Title: Cricetulus griseus I79_007675 – GTP-binding protein Rheb

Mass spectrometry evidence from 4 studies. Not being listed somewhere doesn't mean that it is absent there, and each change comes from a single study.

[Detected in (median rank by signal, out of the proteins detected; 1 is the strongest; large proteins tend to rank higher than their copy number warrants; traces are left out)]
CHO-K1GS cells; #1000 of 4700 (1 study)
CHO-K1 cells; #1800 of 4400 (3 studies, 1700 to 2400)
V79 cells; #1500 of 2200 (1 study)